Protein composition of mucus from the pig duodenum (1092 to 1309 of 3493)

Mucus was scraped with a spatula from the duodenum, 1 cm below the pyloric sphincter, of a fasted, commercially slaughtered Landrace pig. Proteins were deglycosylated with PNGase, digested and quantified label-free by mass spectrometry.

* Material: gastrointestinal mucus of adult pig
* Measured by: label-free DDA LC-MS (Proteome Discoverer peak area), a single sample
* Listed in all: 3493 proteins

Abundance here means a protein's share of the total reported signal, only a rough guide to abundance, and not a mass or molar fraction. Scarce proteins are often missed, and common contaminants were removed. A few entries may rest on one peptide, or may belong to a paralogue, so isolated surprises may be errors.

1092. ARL8B (ADP ribosylation factor like GTPase 8B) [A0A287B0I4]	100 ppm
1093. SNX5 (PX domain-containing protein) [A0A287A6M6]	100 ppm
1094. PPP1R8 (Protein phosphatase 1 regulatory subunit 8) [A0A5G2RJ31]	100 ppm
1095. USH1C (USH1 protein network component harmonin) [A0A286ZT78]	100 ppm
1096. MICU2 (Mitochondrial calcium uptake 2) [I3LNC2]	100 ppm
1097. ADD1 (Adducin 1) [F1S8P9]	100 ppm
1098. GMPPA (Mannose-1-phosphate guanylyltransferase regulatory subunit alpha) [I3LUP1]	100 ppm
1099. FKBP4 (Uncharacterized protein) [A0A5G2QVN7]	100 ppm
1100. EIF3B (Eukaryotic translation initiation factor 3 subunit B) [M3TYC1]	100 ppm
1101. MYO6 (Unconventional myosin-VI) [A0A5G2QMG4]	100 ppm
1102. TM9SF4 (Transmembrane 9 superfamily member) [A0A287BSC9]	100 ppm
1103. ABRAXAS2 (Abraxas 2, BRISC complex subunit) [F1SDP0]	100 ppm
1104. NCKAP1 (NCK associated protein 1) [A0A287AJY4]	100 ppm
1105. LSM14A (Uncharacterized protein) [F1RNW3]	100 ppm
1106. STOM (Stomatin) [A0A287B310]	100 ppm
1107. CALD1 (Caldesmon 1) [A0A286ZUH0]	100 ppm
1108. RBBP7 (RB binding protein 7, chromatin remodeling factor) [A0A5G2QYY5]	100 ppm
1109. NAPA (NSF attachment protein alpha) [F1RLB5]	100 ppm
1110. ACAD9 (Acyl-CoA dehydrogenase family member 9) [I3LUR5]	100 ppm
1111. PSMC2 (AAA domain-containing protein) [F1SB53]	100 ppm
1112. SDHD (Succinate dehydrogenase [ubiquinone] cytochrome b small subunit, mitochondrial) [A0A5G2RA78]	99 ppm
1113. UBE2M (Ubiquitin conjugating enzyme E2 M) [A0A287BNE4]	99 ppm
1114. RBBP4 (Histone-binding protein RBBP4) [A0A5K1VU58]	99 ppm
1115. HMGN1 (Uncharacterized protein) [A0A5G2QVB0]	99 ppm
1116. SAP18 (Histone deacetylase complex subunit SAP18) [A0A480ULF1]	99 ppm
1117. RAB8A (Uncharacterized protein) [A0A287B2E5]	99 ppm
1118. PLP2 (MARVEL domain-containing protein) [F1RW43]	99 ppm
1119. FAAH (Fatty-acid amide hydrolase 1) [F1S3W2]	99 ppm
1120. HNMT (Histamine N-methyltransferase isoform 1) [A0A287AA45]	99 ppm
1121. ORMDL3 (ORM1-like protein) [A0A286ZIU3]	99 ppm
1122. CLPTM1 (CLPTM1 regulator of GABA type A receptor forward trafficking) [A0A5G2QHL1]	99 ppm
1123. ACAA2 (3-ketoacyl-CoA thiolase, mitochondrial) [D0G0B3]	99 ppm
1124. TMEM97 (Transmembrane protein 97) [I3LTW0]	98 ppm
1125. OSTF1 (Osteoclast-stimulating factor 1) [Q8MJ49]	98 ppm
1126. SERHL2 (Serine hydrolase like 2) [A0A5G2QSQ3]	98 ppm
1127. SSR4 (Signal sequence receptor subunit 4) [K7GK90]	98 ppm
1128. FKBP3 (Peptidylprolyl isomerase) [I3LR51]	98 ppm
1129. MINK1 (Misshapen like kinase 1) [A0A5G2R8D0]	97 ppm
1130. NIPSNAP2 (Nipsnap homolog 2) [A0A287ABB8]	97 ppm
1131. ACSL5 (Acyl-CoA synthetase long chain family member 5) [F1S5J8]	97 ppm
1132. AP3D1 (AP-3 complex subunit delta-1 isoform 3) [M3VK02]	97 ppm
1133. BTF3 (Transcription factor BTF3) [F2Z5H8]	97 ppm
1134. ARHGEF16 (Rho guanine nucleotide exchange factor 16) [I3LKZ2]	97 ppm
1135. PSMD11 (Proteasome 26S subunit, non-ATPase 11) [F1RKW8]	97 ppm
1136. PGRMC1 (Membrane-associated progesterone receptor component 1) [Q95250]	97 ppm
1137. CBLIF (Cobalamin binding intrinsic factor) [F1RI90]	97 ppm
1138. SEC24A (Protein transport protein Sec24A isoform 1) [A0A287AWQ7]	97 ppm
1139. CASP10 (Caspase 10) [A0A286ZWN2]	97 ppm
1140. COASY (Bifunctional coenzyme A synthase) [Q8MIR4]	96 ppm
1141. ADD3 (Adducin 3) [A0A287AQ41]	96 ppm
1142. LHPP (Phospholysine phosphohistidine inorganic pyrophosphate phosphatase) [A0A480STU2]	96 ppm
1143. GSDMC (Gasdermin C) [F1RRS0]	96 ppm
1144. SDF4 (Stromal cell derived factor 4) [A0A286ZU24]	96 ppm
1145. ANKS4B (Ankyrin repeat and SAM domain-containing protein 4B) [F1RPC7]	96 ppm
1146. CAPNS1 (Calpain small subunit 1) [P04574]	96 ppm
1147. LOC100512544 (B30.2/SPRY domain-containing protein) [A0A5G2RBQ4]	96 ppm
1148. PDCD6 (Programmed cell death 6) [A0A5G2R8F7]	96 ppm
1149. TMEM236 (Transmembrane protein 236) [F1RWA5]	96 ppm
1150. GNA11 (Guanine nucleotide-binding protein subunit alpha-11) [A0A5G2Q9M6]	96 ppm
1151. EMD (Emerin) [A0A0U2ETD0]	95 ppm
1152. CGN (Uncharacterized protein) [F1ST04]	95 ppm
1153. SNAP23 (Synaptosomal-associated protein) [A0A287B2U6]	95 ppm
1154. C1QA (Complement C1q subcomponent subunit A) [Q69DL0]	95 ppm
1155. NAP1L1 (Nucleosome assembly protein 1 like 1) [A0A287B8W3]	95 ppm
1156. PDLIM2 (Uncharacterized protein) [F1RMA7]	95 ppm
1157. TIAL1 (TIA1 cytotoxic granule associated RNA binding protein like 1) [A0A287B101]	94 ppm
1158. GMPS (Guanine monophosphate synthase) [A0A5G2QZV0]	94 ppm
1159. UBQLN2 (Ubiquilin 2) [A0A286ZWA5]	94 ppm
1160. USP14 (Ubiquitin specific peptidase 14) [A0A5G2R2E3]	94 ppm
1161. MANF (Uncharacterized protein) [A0A287A2R1]	93 ppm
1162. MAN2A1 (Alpha-mannosidase) [F1RM55]	93 ppm
1163. ATP8B1 (ATPase phospholipid transporting 8B1) [A0A287AYE7]	93 ppm
1164. PSMB10 (Proteasome subunit beta) [A0A287BRV0]	93 ppm
1165. ARL1 (ADP ribosylation factor like GTPase 1) [Q52NJ5]	93 ppm
1166. ENO2 (Enolase 2) [A0A287ANH6]	92 ppm
1167. TSN (Translin) [A0A287AYW6]	92 ppm
1168. BUD31 (BUD31 homolog) [K7N7E9]	92 ppm
1169. ANKRD13A (Ankyrin repeat domain 13A) [A0A5G2RI29]	92 ppm
1170. SNX27 (Sorting nexin 27) [A0A287AY56]	92 ppm
1171. CHP1 (Calcineurin like EF-hand protein 1) [F1SSV2]	92 ppm
1172. PREP (Prolyl endopeptidase) [P23687]	91 ppm
1173. NSFL1C (NSFL1 cofactor) [A0A5G2R8G1]	91 ppm
1174. SURF1 (SURF1-like protein) [A0A287B4H7]	91 ppm
1175. CAST (Calpastatin) [A0A288CFT7]	91 ppm
1176. SNU13 (Uncharacterized protein) [I3L7T5]	91 ppm
1177. MAP2K7 (Dual specificity mitogen-activated protein kinase kinase 7 isoform 1) [A0A286ZVB5]	91 ppm
1178. CYP2B22 (Cytochrome P450 family 2 subfamily B member 6A) [A0A287AT24]	91 ppm
1179. PRMT1 (Protein arginine methyltransferase 1) [A0A5G2QA32]	91 ppm
1180. RBM47 (RNA binding motif protein 47) [A0A287AMM4]	90 ppm
1181. LRRC59 (Leucine rich repeat containing 59) [I3L9M7]	90 ppm
1182. STAT3 (Signal transducer and activator of transcription) [A0A287BBE2]	90 ppm
1183. SMPDL3B (Sphingomyelin phosphodiesterase acid like 3B) [F1STN0]	90 ppm
1184. UGGT1 (UDP-glucose glycoprotein glucosyltransferase 1) [A0A287B9Y1]	90 ppm
1185. BCLAF1 (BCL2 associated transcription factor 1) [A0A287BE21]	90 ppm
1186. FUBP1 (Far upstream element binding protein 1) [F1S9S9]	89 ppm
1187. ACADSB (Acyl-CoA dehydrogenase short/branched chain) [F1SED0]	89 ppm
1188. ILF2 (Interleukin enhancer-binding factor 2) [K7GS49]	89 ppm
1189. PPP1R1B (Protein phosphatase 1 regulatory subunit 1B) [F1RWM4]	89 ppm
1190. PSMB2 (Proteasome subunit beta 2) [A0A5G2R6J1]	89 ppm
1191. ABAT (4-aminobutyrate aminotransferase, mitochondrial) [P80147]	89 ppm
1192. ERGIC1 (Endoplasmic reticulum-golgi intermediate compartment 1) [A0A5G2QRC0]	89 ppm
1193. LPP (LIM domain containing preferred translocation partner in lipoma) [A0A287B350]	89 ppm
1194. USP9X (Putative ubiquitin carboxyl-terminal hydrolase FAF-X isoform 4) [A0A287ACW6]	89 ppm
1195. DYNC1LI2 (Dynein cytoplasmic 1 light intermediate chain 2) [A0A5G2QHF0]	89 ppm
1196. SNRPE (Small nuclear ribonucleoprotein E) [A0A286ZJ31]	89 ppm
1197. SMC3 (Structural maintenance of chromosomes protein) [F2Z5G2]	88 ppm
1198. RAB27B (RAB27B, member RAS oncogene family) [A0A287AWC5]	88 ppm
1199. EML4 (EMAP like 4) [A0A287AUD1]	88 ppm
1200. POLR2E (RNA polymerase II subunit E) [A0A287BMD4]	88 ppm
1201. MYO5B (Uncharacterized protein) [F1RPQ8]	88 ppm
1202. TMED7 (Transmembrane emp24 domain-containing protein 7) [A0A286ZPD7]	88 ppm
1203. TIA1 (TIA1 cytotoxic granule associated RNA binding protein) [A0A286ZP94]	88 ppm
1204. P15981 (SLA class II histocompatibility antigen, DQ haplotype D alpha chain)	88 ppm
1205. ACP1 (Low molecular weight phosphotyrosine protein phosphatase) [P81693]	88 ppm
1206. RNF5 (E3 ubiquitin-protein ligase RNF5) [A5A8Y3]	88 ppm
1207. PSPC1 (Paraspeckle component 1) [F1RN28]	88 ppm
1208. DHCR7 (7-dehydrocholesterol reductase) [I3LKI5]	87 ppm
1209. LOC100512174 (Novel protein similar to butyrophilin family proteins) [A5A8X2]	87 ppm
1210. TBCA (Tubulin-specific chaperone A) [F1S2G3]	87 ppm
1211. ST3GAL1 (CMP-N-acetylneuraminate-beta-galactosamide-alpha-2,3-sialyltransferase 1) [F1RRV7]	87 ppm
1212. EIF3G (Eukaryotic translation initiation factor 3 subunit G) [F1S3I3]	87 ppm
1213. HRG (Uncharacterized protein) [F1SFI5]	87 ppm
1214. PSMC4 (Proteasome 26S subunit, ATPase 4) [A0A287B4P8]	87 ppm
1215. I3LLP2 (Alpha-amylase)	87 ppm
1216. LOC100153446 (Alpha-amylase) [I3LSA5]	87 ppm
1217. LCT (Uncharacterized protein) [F1S0D7]	87 ppm
1218. PSMA4 (Proteasome subunit alpha 4) [A0A5G2R1I2]	86 ppm
1219. PPP2CA (Serine/threonine-protein phosphatase 2A catalytic subunit alpha isoform) [P67776]	86 ppm
1220. AKR1E2 (1,5-anhydro-D-fructose reductase) [P82125]	85 ppm
1221. CAPG (Capping actin protein, gelsolin like) [F1SVB0]	85 ppm
1222. SELENOI (Selenoprotein I) [I3L5E9]	85 ppm
1223. EIF4A3 (Eukaryotic initiation factor 4A-III) [A6M931]	85 ppm
1224. DDX60 (DExD/H-box helicase 60) [A0A286ZWX9]	85 ppm
1225. PDCD10 (Programmed cell death 10) [F2Z5R5]	85 ppm
1226. RHOA (Ras homolog family member A) [I3LVS7]	85 ppm
1227. GSR (Glutathione-disulfide reductase) [A0A5G2QCU6]	85 ppm
1228. DYNC1LI1 (Dynein light intermediate chain) [A0A287AIW3]	85 ppm
1229. SCAMP2 (Secretory carrier-associated membrane protein) [A0A287A4D2]	84 ppm
1230. SACM1L (Phosphatidylinositide phosphatase SAC1 isoform 1) [I3LJB6]	84 ppm
1231. SNRPG (Small nuclear ribonucleoprotein G) [F2Z5V2]	84 ppm
1232. SMIM24 (Uncharacterized protein) [A0A287AQ35]	84 ppm
1233. PDXDC1 (Pyridoxal dependent decarboxylase domain containing 1) [A0A5G2R089]	84 ppm
1234. ETFDH (Electron transfer flavoprotein-ubiquinone oxidoreductase, mitochondrial) [A0A5G2QM65]	83 ppm
1235. CLRN3 (Clarin 3) [F1SDK6]	83 ppm
1236. RPS28 (Small ribosomal subunit protein eS28) [Q6QAT1]	83 ppm
1237. CLIC4 (Chloride intracellular channel protein) [A0A287ADH9]	83 ppm
1238. PGP (Phosphoglycolate phosphatase) [A0A287BDT8]	83 ppm
1239. ECI2 (Enoyl-CoA delta isomerase 2) [F1RWZ4]	83 ppm
1240. PFDN1 (Prefoldin subunit 1) [A0A5G2QVG1]	83 ppm
1241. EIF4G2 (Eukaryotic translation initiation factor 4 gamma 2) [A0A5G2R593]	83 ppm
1242. MALSU1 (Mitochondrial assembly of ribosomal large subunit 1) [A0A287A7C5]	83 ppm
1243. GPS1 (G protein pathway suppressor 1) [A0A287BSE8]	82 ppm
1244. CAPZB (F-actin-capping protein subunit beta) [A0A287AXJ3]	82 ppm
1245. SNRPA (U1 small nuclear ribonucleoprotein A) [Q06AA4]	82 ppm
1246. CAB39 (Calcium-binding protein 39) [F1SMX5]	82 ppm
1247. C4A (Uncharacterized protein) [A0A5G2QCL1]	82 ppm
1248. EHD1 (EH domain containing 1) [A0A5G2RHH2]	82 ppm
1249. SRP72 (Signal recognition particle subunit SRP72) [A0A286ZZP8]	82 ppm
1250. SEC24C (SEC24 homolog C, COPII coat complex component) [A0A5G2RK54]	82 ppm
1251. CPM (Carboxypeptidase M) [I3LTE1]	82 ppm
1252. ATP6V1A (V-type proton ATPase catalytic subunit A) [A0A287B673]	82 ppm
1253. PTRH2 (Peptidyl-tRNA hydrolase 2) [F1S227]	82 ppm
1254. IRF6 (Interferon regulatory factor 6) [E9LK28]	82 ppm
1255. AP3B1 (AP-3 complex subunit beta) [F1S2G1]	82 ppm
1256. SLC25A22 (Mitochondrial glutamate carrier 1 isoform X1) [F1RYY8]	82 ppm
1257. RO60 (Ro60, Y RNA binding protein) [A0A5G2QY70]	82 ppm
1258. TTC38 (Tetratricopeptide repeat domain 38) [A0A287AH70]	82 ppm
1259. DPYSL3 (Dihydropyrimidinase like 3) [F1RLZ7]	82 ppm
1260. TIMM44 (Mitochondrial import inner membrane translocase subunit TIM44) [A0A287ADX5]	81 ppm
1261. PTPA (Serine/threonine-protein phosphatase 2A activator) [F1RR44]	81 ppm
1262. MTX1 (Metaxin-1) [Q27HK4]	81 ppm
1263. APEX1 (DNA-(apurinic or apyrimidinic site) lyase) [A0A287BTC2]	81 ppm
1264. RAB13 (Uncharacterized protein) [F1RFW5]	81 ppm
1265. NSDHL (NAD(P) dependent steroid dehydrogenase-like) [F1S2D0]	81 ppm
1266. SNRPD3 (Uncharacterized protein) [A0A5G2QV25]	81 ppm
1267. LOC100523213 (Ig-like domain-containing protein) [F1RL06]	80 ppm
1268. FKBP8 (Peptidylprolyl isomerase) [F1S912]	80 ppm
1269. GMPR2 (GMP reductase) [F1SGN8]	80 ppm
1270. GLRX5 (Glutaredoxin 5) [F1SAR5]	80 ppm
1271. JPT2 (Uncharacterized protein) [A0A5G2QK57]	80 ppm
1272. CHMP6 (Charged multivesicular body protein 6) [F1RZY6]	80 ppm
1273. HNRNPDL (Heterogeneous nuclear ribonucleoprotein D like) [A0A286ZYE7]	80 ppm
1274. I3LHS5 (V-SNARE coiled-coil homology domain-containing protein)	80 ppm
1275. TNK1 (Tyrosine kinase non receptor 1) [A0A5G2QU12]	80 ppm
1276. A0A075B7J0 (Ig-like domain-containing protein)	80 ppm
1277. A0A287AEV6 (Uncharacterized protein)	79 ppm
1278. EIF5A (Uncharacterized protein) [A0A286ZUV8]	79 ppm
1279. LOC110259265 (Uncharacterized protein) [A0A287BIA5]	79 ppm
1280. SUPT16H (FACT complex subunit SPT16) [F1S8K5]	79 ppm
1281. RPA1 (Replication protein A1) [A0A5G2QHD4]	79 ppm
1282. TMOD3 (Uncharacterized protein) [A0A287A5S6]	79 ppm
1283. PTPRC (Protein tyrosine phosphatase receptor type C) [F1S5F1]	79 ppm
1284. ATG3 (Autophagy-related protein 3) [F1SLS7]	79 ppm
1285. BCAP29 (B cell receptor associated protein 29) [A0A5G2QWU4]	78 ppm
1286. DERL1 (Derlin 1) [A0A287BBB9]	78 ppm
1287. SNRPB2 (U1 small nuclear ribonucleoprotein A) [Q06A96]	78 ppm
1288. PARP3 (Poly(ADP-ribose) polymerase family member 3) [A0A5G2RD58]	78 ppm
1289. CYP2J34 (Cytochrome P450 2J2) [A0A5G2QGW1]	78 ppm
1290. SLC66A2 (Solute carrier family 66 member 2) [A0A5G2R0G2]	78 ppm
1291. IDE (Insulin degrading enzyme) [A0A5G2R3M8]	78 ppm
1292. TOP2B (Uncharacterized protein) [A0A5G2R5Z1]	78 ppm
1293. NSUN2 (NOP2/Sun RNA methyltransferase 2) [A0A5G2QRK5]	77 ppm
1294. SNX3 (Sorting nexin 3) [A0A5G2R4Z1]	77 ppm
1295. LSP1 (Lymphocyte specific protein 1) [A0A287AFG3]	77 ppm
1296. RTRAF (Uncharacterized protein) [F1SFF4]	77 ppm
1297. NT5C (5', 3'-nucleotidase, cytosolic) [I3LQS2]	76 ppm
1298. ARFGEF1 (ADP ribosylation factor guanine nucleotide exchange factor 1) [K7GSM4]	76 ppm
1299. COX7A2 (Uncharacterized protein) [A0A5G2QRT4]	76 ppm
1300. DCTN1 (CAP-Gly domain-containing protein) [A0A287B1I4]	76 ppm
1301. EPB41L3 (Erythrocyte membrane protein band 4.1 like 3) [A0A287AV71]	76 ppm
1302. OPA1 (OPA1 mitochondrial dynamin like GTPase) [A0A287AAF5]	76 ppm
1303. NACA (Uncharacterized protein) [A0A5G2R5U8]	76 ppm
1304. NNT (NAD(P) transhydrogenase, mitochondrial isoform X1) [F1SMG3]	76 ppm
1305. B4GALT5 (Beta-1,4-galactosyltransferase 5) [A0A5G2R2F6]	76 ppm
1306. MRPS26 (28S ribosomal protein S26, mitochondrial) [F1S8A5]	76 ppm
1307. HEPH (Hephaestin) [K7GSN7]	75 ppm
1308. CKAP1 (Cytoskeleton-associated protein 1) [Q8HXL4]	75 ppm
1309. PITPNA (Phosphatidylinositol transfer protein alpha) [A0A5G2R815]	75 ppm